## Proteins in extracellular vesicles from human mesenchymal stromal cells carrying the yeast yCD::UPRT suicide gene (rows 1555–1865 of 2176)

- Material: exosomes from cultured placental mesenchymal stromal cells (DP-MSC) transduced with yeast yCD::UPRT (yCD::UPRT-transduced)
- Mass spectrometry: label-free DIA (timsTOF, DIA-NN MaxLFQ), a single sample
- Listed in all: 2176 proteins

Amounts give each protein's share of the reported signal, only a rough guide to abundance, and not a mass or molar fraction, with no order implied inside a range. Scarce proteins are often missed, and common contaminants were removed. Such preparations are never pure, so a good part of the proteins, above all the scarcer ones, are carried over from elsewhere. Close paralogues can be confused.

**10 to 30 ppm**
- ABCF1	usual location: cytoplasm and nucleus
- ABI1	usual location: cytoplasm and nucleus
- ACAA1	usual location: peroxisome
- ACAT2	usual location: cytoplasm and cytosol
- ACO1	usual location: cytoplasm and cytosol
- ACO2	usual location: mitochondrion
- ACOT1	usual location: cytoplasm and cytosol
- ACOT7	usual location: cytoplasm and cytosol
- ACTR1A	usual location: cytoplasm and cytoskeleton
- ACYP2
- ADAM19	usual location: membrane
- ADK	usual location: nucleus and cytoplasm
- ALDH16A1
- ANGPTL1	usual location: secreted
- ANKRD13A	usual location: cell membrane and late endosome
- ANOS1	usual location: cell membrane and secreted
- ANP32E	usual location: cytoplasm and nucleus
- ANXA3
- ANXA8/ANXA8L1
- AP3D1	usual location: cytoplasm and Golgi
- APPL1	usual location: early endosome membrane and nucleus
- ARMT1
- ASS1	usual location: cytoplasm and cytosol
- ATF6B	usual location: endoplasmic reticulum and nucleus
- ATL3	usual location: endoplasmic reticulum
- ATP1B3	usual location: apical cell membrane and basolateral cell membrane
- ATP2B1/ATP2B4	usual location: cell membrane and basolateral cell membrane
- ATP5F1A	usual location: mitochondrion and cell membrane
- ATP6V1C1	usual location: cytoplasmic vesicle and secretory vesicle
- ATP6V1H	usual location: cytoplasmic vesicle and clathrin-coated vesicle membrane
- B3GALNT1	usual location: Golgi
- B3GNT2	usual location: Golgi
- B4GALT4	usual location: Golgi and secreted
- BAG6	usual location: cytoplasm and cytosol
- BCAM	usual location: cell membrane
- BDNF	usual location: secreted
- BOC	usual location: cell membrane
- BPIFB1	usual location: secreted
- BZW1
- C4BPB	usual location: secreted
- CA13
- CACHD1	usual location: membrane
- CACYBP	usual location: nucleus and cytoplasm
- CADM1	usual location: cell membrane and synapse
- CASK	usual location: nucleus and cytoplasm
- CD99L2	usual location: cell membrane and cell junction
- CDCP1	usual location: cell membrane and secreted
- CDKN2A	usual location: cytoplasm and nucleus
- CGREF1	usual location: secreted
- CHMP4B	usual location: cytoplasm and cytosol
- CHORDC1
- CHP1	usual location: nucleus and cytoplasm
- CHST14	usual location: Golgi
- CHST15	usual location: Golgi
- CHSY3	usual location: Golgi
- CIAPIN1	usual location: cytoplasm and nucleus
- CKB	usual location: cytoplasm and cytosol
- CKMT1A	usual location: mitochondrion
- CLSTN3	usual location: postsynaptic cell membrane and endoplasmic reticulum
- CMBL	usual location: cytoplasm and cytosol
- CNPY4	usual location: secreted
- COG6	usual location: Golgi
- CPZ	usual location: secreted and extracellular space
- CRISPLD1	usual location: secreted
- CRYZL1	usual location: early endosome
- CS	usual location: mitochondrion
- CSDE1	usual location: cytoplasm and stress granule
- CUL1
- CUL4A
- CXCL12	usual location: secreted
- CYFIP1	usual location: cytoplasm and perinuclear region
- CYTL1	usual location: secreted
- DAB2	usual location: cytoplasm and cytoplasmic vesicle
- DCPS	usual location: cytoplasm and nucleus
- DCTN4	usual location: cytoplasm and cytoskeleton
- DCXR	usual location: membrane
- DDX1	usual location: nucleus and cytoplasm
- DDX3X/DDX3Y	usual location: cell membrane and nucleus
- DNAJB11	usual location: endoplasmic reticulum
- DNAJB4	usual location: cytoplasm and cell membrane
- DNAJC3	usual location: endoplasmic reticulum
- ECHDC1	usual location: cytoplasm and cytosol
- ECI1	usual location: mitochondrion
- EFHD2	usual location: membrane raft
- EIF2A
- EIF2AK3	usual location: endoplasmic reticulum
- EIF4E	usual location: cytoplasm and p-body
- ELMO2	usual location: cytoplasm and cytosol
- EML1	usual location: cytoplasm and perinuclear region
- ENAH	usual location: cytoplasm and cytoskeleton
- ENDOD1	usual location: secreted
- ENPP4	usual location: cell membrane
- EOGT	usual location: endoplasmic reticulum
- EPS15L1	usual location: cell membrane and nucleus
- ERC1	usual location: cytoplasm and cytoskeleton
- ESM1	usual location: secreted
- FAHD2A	usual location: mitochondrion
- FAM20A	usual location: secreted and Golgi
- FAM20B	usual location: Golgi
- FARSB	usual location: cytoplasm
- FLOT1	usual location: cell membrane and endosome
- FLRT2	usual location: cell membrane and endoplasmic reticulum
- FZD8	usual location: membrane and Golgi
- G3BP1	usual location: cytoplasm and cytosol
- GALNT1	usual location: Golgi and secreted
- GALNT16	usual location: Golgi
- GALNT7	usual location: Golgi
- GAPVD1	usual location: membrane and endosome
- GCLM
- GINM1	usual location: membrane
- GMDS
- GMPR2
- GNG2	usual location: cell membrane
- GOPC	usual location: cytoplasm and Golgi
- GRB2	usual location: nucleus and cytoplasm
- GSPT1
- GSTM2	usual location: cytoplasm
- H2AC4/H2AC11/H2AC7/…	usual location: nucleus and chromosome
- HDLBP	usual location: cytoplasm and nucleus
- HGS	usual location: cytoplasm and early endosome membrane
- HNRNPA3	usual location: nucleus
- HNRNPH1	usual location: nucleus and nucleoplasm
- HNRNPU	usual location: nucleus and chromosome
- HS6ST1	usual location: membrane
- HSD17B4	usual location: peroxisome
- ICAM1	usual location: membrane
- IFITM3	usual location: cell membrane and late endosome membrane
- IGDCC4	usual location: cell membrane
- ILK	usual location: cell junction and focal adhesion
- IMPA2	usual location: cytoplasm
- IPO9	usual location: cytoplasm and nucleus
- ISG15	usual location: cytoplasm and secreted
- ITGA1	usual location: membrane
- ITGB3	usual location: cell membrane and cell projection
- IVL	usual location: cytoplasm
- JAM2	usual location: cell membrane and cell junction
- KIF2A	usual location: cytoplasm and cytoskeleton
- KIFBP	usual location: cytoplasm and cytoskeleton
- KPNA4	usual location: cytoplasm and nucleus
- KYAT3
- LCP1	usual location: cytoplasm and cytoskeleton
- LIN7C	usual location: cell membrane and basolateral cell membrane
- LMNB1	usual location: nucleus
- LMNB2	usual location: nucleus
- LPAR1	usual location: cell surface and cell membrane
- LPP	usual location: nucleus and cytoplasm
- LRP11	usual location: membrane
- LRRC59	usual location: microsome membrane and endoplasmic reticulum
- LZTFL1	usual location: cytoplasm
- MAN1C1	usual location: Golgi
- MAP7D1	usual location: cytoplasm and cytoskeleton
- MAPK14	usual location: cytoplasm and nucleus
- MATR3	usual location: nucleus
- MBL2	usual location: secreted
- MCAM	usual location: membrane
- MESD	usual location: endoplasmic reticulum
- METRNL	usual location: secreted
- MGAT2	usual location: Golgi
- MMP19	usual location: secreted and extracellular space
- MMP3	usual location: secreted and extracellular space
- MOXD1	usual location: endoplasmic reticulum
- MPI	usual location: cytoplasm
- MPRIP	usual location: cytoplasm and cytoskeleton
- MSRA	usual location: mitochondrion and cytoplasm
- MTAP	usual location: cytoplasm and nucleus
- MTHFD1	usual location: cytoplasm
- MYH10	usual location: cell projection and lamellipodium
- MYO1B
- NAA25	usual location: cytoplasm
- NAP1L4	usual location: nucleus and cytoplasm
- NAPRT	usual location: cytoplasm and cytosol
- NASP	usual location: cytoplasm and nucleus
- NCKAP1	usual location: cell membrane and cell projection
- NDNF	usual location: secreted
- NIBAN1	usual location: cytoplasm and membrane
- NIT2	usual location: cytoplasm
- NPTX1	usual location: secreted and cytoplasmic vesicle
- NRBP1	usual location: cytoplasm and cell cortex
- NT5C	usual location: cytoplasm
- NT5DC1
- NUDCD1	usual location: cytoplasm and nucleus
- NXPE3	usual location: secreted
- OGN	usual location: secreted and extracellular space
- OLFM1	usual location: secreted and synapse
- OPLAH	usual location: cytoplasm and cytosol
- OPTN	usual location: cytoplasm and perinuclear region
- OSMR	usual location: membrane
- OXCT1	usual location: mitochondrion
- PALM2AKAP2	usual location: apical cell membrane
- PAWR	usual location: cytoplasm and nucleus
- PBXIP1	usual location: cytoplasm and cytoskeleton
- PCDH10	usual location: cell membrane
- PCDH9	usual location: cell membrane
- PCDHGB7	usual location: cell membrane
- PCNA	usual location: nucleus
- PCSK5	usual location: secreted and endomembrane system
- PCYOX1	usual location: lysosome
- PDCD5
- PDE1C	usual location: lysosome
- PFAS	usual location: cytoplasm
- PFKP	usual location: cytoplasm
- PGGT1B
- PITPNA	usual location: cytoplasm and nucleus
- PLBD1	usual location: lysosome
- PLCD1
- PLS1	usual location: cytoplasm and cell projection
- PLXND1	usual location: cell membrane and cell projection
- POTEE
- PPA1	usual location: cytoplasm
- PPCS
- PPM1G	usual location: cytoplasm and membrane
- PPP2R2A
- PPP5C	usual location: nucleus and cytoplasm
- PREPL	usual location: cytoplasm and cytosol
- PRKAR2A	usual location: cytoplasm and cell membrane
- PRKDC	usual location: nucleus and nucleolus
- PRRT3	usual location: membrane
- PSMD9
- PSTPIP2	usual location: cytoplasm and membrane
- PTGR2	usual location: cytoplasm
- PTPRF	usual location: membrane
- PTPRM	usual location: cell membrane
- PTPRU	usual location: cell junction and cell membrane
- PYCR3	usual location: cytoplasm
- PYM1	usual location: cytoplasm and nucleus
- QPRT
- RAB32	usual location: mitochondrion and cytoplasmic vesicle
- RAB3D	usual location: cell membrane
- RABGGTB
- RALY	usual location: nucleus
- RANBP9	usual location: cytoplasm and nucleus
- RANGAP1	usual location: cytoplasm and nucleus
- RBP1	usual location: cytoplasm and lipid droplet
- RFTN1	usual location: cell membrane and cytoplasm
- RHOA	usual location: cell membrane and cytoplasm
- ROCK2	usual location: cytoplasm and cell membrane
- RPL23A	usual location: cytoplasm and nucleus
- RRAS2	usual location: cell membrane and Golgi
- RTCB	usual location: nucleus and cytoplasm
- RTRAF	usual location: nucleus and cytoplasm
- RWDD1
- SAFB2/SAFB	usual location: cytoplasm and nucleus
- SCAMP3	usual location: membrane
- SCPEP1	usual location: secreted
- SCRN2
- SDF2	usual location: secreted
- SDR9C7	usual location: cytoplasm
- SEC22B	usual location: endoplasmic reticulum and Golgi
- SEC24C	usual location: cytoplasmic vesicle and copii-coated vesicle membrane
- SEMG2	usual location: secreted
- SERPINA12	usual location: secreted
- SERPINA5	usual location: secreted and extracellular space
- SERPINB7	usual location: cytoplasm
- SF3A1	usual location: nucleus
- SHFL	usual location: cytoplasm and nucleus
- SKIC2	usual location: nucleus and cytoplasm
- SLC30A1	usual location: cell membrane and basolateral cell membrane
- SLC38A2	usual location: cell membrane
- SLC44A1	usual location: cell membrane and mitochondrion
- SNCA	usual location: cytoplasm and membrane
- SNRNP70	usual location: nucleus and nucleoplasm
- SNRPD1	usual location: cytoplasm and cytosol
- SNX12	usual location: membrane
- SORD	usual location: mitochondrion and cell projection
- SPAG9	usual location: cytoplasm and perinuclear region
- SRP68	usual location: cytoplasm and nucleus
- SSR1	usual location: endoplasmic reticulum
- STAMBP	usual location: nucleus and membrane
- STRAP	usual location: cytoplasm and nucleus
- STRN	usual location: cytoplasm and membrane
- STXBP1	usual location: cytoplasm and cytosol
- SYNE1	usual location: nucleus and cytoplasm
- TAOK1	usual location: cytoplasm
- TENM2	usual location: cell membrane and presynaptic cell membrane
- TGFB1I1	usual location: cell junction and focal adhesion
- TJP1	usual location: cell membrane and cell junction
- TMEM119	usual location: cell membrane and cytoplasm
- TNFRSF21	usual location: cell membrane
- TNKS1BP1	usual location: nucleus and cytoplasm
- TOR1A	usual location: endoplasmic reticulum and nucleus
- TPR	usual location: nucleus and nuclear pore complex
- TRIM25	usual location: cytoplasm and stress granule
- TRIOBP	usual location: nucleus and cytoplasm
- TSC22D1	usual location: cytoplasm and nucleus
- TSG101	usual location: cytoplasm and early endosome membrane
- TUBB3	usual location: cytoplasm and cytoskeleton
- TXLNA
- TXNRD2	usual location: mitochondrion
- TYMP
- UACA	usual location: nucleus and cytoplasm
- UBA2	usual location: cytoplasm and nucleus
- UBA3
- UBA5	usual location: cytoplasm and nucleus
- UBA6
- UBQLN2	usual location: cytoplasm and nucleus
- UGDH
- UNC5B	usual location: cell membrane and membrane raft
- USP9X	usual location: cytoplasm and cytosol
- VARS1
- VPS18	usual location: late endosome membrane and lysosome
- VPS26B	usual location: cytoplasm and membrane
- VPS29	usual location: cytoplasm and membrane
- VPS33A	usual location: cytoplasmic vesicle and late endosome membrane
- WASHC2A/WASHC2C	usual location: early endosome membrane and cell membrane
- WDR26	usual location: cytoplasm and nucleus
- WDR44	usual location: cytoplasm and cytosol
- WIPF1	usual location: cytoplasmic vesicle and cytoplasm
- WNT5B	usual location: secreted and extracellular space
- XPO7	usual location: cytoplasm and nucleus
- XXYLT1	usual location: endoplasmic reticulum
- YARS1	usual location: cytoplasm and nucleus